Small ribosomal subunit protein eS26A (RPS26A), Saccharomyces cerevisiae

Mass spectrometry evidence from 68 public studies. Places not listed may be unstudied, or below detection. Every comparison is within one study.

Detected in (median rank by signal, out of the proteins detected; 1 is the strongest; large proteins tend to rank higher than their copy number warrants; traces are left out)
• cultured cells [#180 of 3000 (57 studies, middle half 95 to 510)]

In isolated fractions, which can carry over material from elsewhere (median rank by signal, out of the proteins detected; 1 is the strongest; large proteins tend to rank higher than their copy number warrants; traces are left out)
• cultured cells, 78,000 g pellet [#56 of 2800 (1 study)]
• cultured cells, 24,000 g pellet [#72 of 3400 (1 study)]
• cultured cells, 12,000 g pellet [#77 of 3600 (1 study)]
• cultured cells, pellet fraction (high molecular weight complexes) [#40 of 830 (1 study)]
• cultured cells, 1,000 g pellet [#95 of 3900 (1 study)]
• cultured cells, cytosol [#79 of 2600 (1 study)]
• cultured cells, 3,000 g pellet [#110 of 3900 (1 study)]
• cultured cells, 6,000 g pellet [#120 of 4000 (1 study)]
• cultured cells, nucleus [#140 of 3300 (1 study)]
• cultured cells, ribosomes [#340 of 1900 (1 study)]
• cultured cells, chromatin [#630 of 4300 (2 studies, 420 to 830)]

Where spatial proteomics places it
• ribosome [yeast cells]

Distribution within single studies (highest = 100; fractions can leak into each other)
• fractions of cultured cells: 100 kDa filter retentate 100, 30 kDa filter retentate 2, 50 kDa filter retentate 2
• fractions of cultured cells: 78,000 g pellet 100, 24,000 g pellet 33, cytosol 31, 1,000 g pellet 21, down to 6,000 g pellet 12

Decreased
• wild-type Saccharomyces cerevisiae cells grown in SCD medium; tunicamycin (4 h) vs untreated: 1.9-fold (n=4)
• wild-type Saccharomyces cerevisiae cells grown in SCD medium; tunicamycin (4 h) vs untreated, in rpn4 deletion cells: 1.7-fold (n=4)
• Saccharomyces cerevisiae cells; ethanol vs glucose as carbon source, wild type: 2.2-fold (n=4)

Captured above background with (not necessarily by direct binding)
• Saccharomyces cerevisiae eIF2A-TAP strain with catalytic-dead Xrn1 (D206A), grown in YPGlu medium; eIF2A-TAP pull-down vs total lysate input: 2.7-fold (n=6)
• anti-Myc pull-downs from Saccharomyces cerevisiae cells; Myc-tagged wild-type Stm1 pull-down vs control pull-down: quantified only in Stm1 WT (n=3)
• anti-Myc pull-downs from Saccharomyces cerevisiae cells; Myc-tagged N-terminal deletion Stm1 pull-down vs control pull-down: quantified only in Stm1 deltaN (n=3)
• TAP pull-downs from Saccharomyces cerevisiae BY4741 cells grown in YPD; Prp43-TAP pull-down vs untagged control pull-down: 5.8-fold (n=4)
• anti-FLAG pull-downs from Saccharomyces cerevisiae cells; FLAG-tagged Jlp2 pull-down vs HA-tagged Jlp2 control: 22-fold (n=4)
• anti-FLAG pull-downs from lysed mitochondria of Saccharomyces cerevisiae; Phb2-FLAG pull-down vs untagged wild-type control, LDS elution: 8.6-fold (n=3)

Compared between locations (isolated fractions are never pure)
• Saccharomyces cerevisiae cells expressing Elo3 bait grown in SCD complete medium; Elo3-isolated ER membranes vs whole cell lysate: 4.2-fold lower (n=3)
• Saccharomyces cerevisiae cells expressing Rtn1 bait grown in SCD complete medium; Rtn1-isolated ER membranes vs whole cell lysate: 3.9-fold lower (n=3)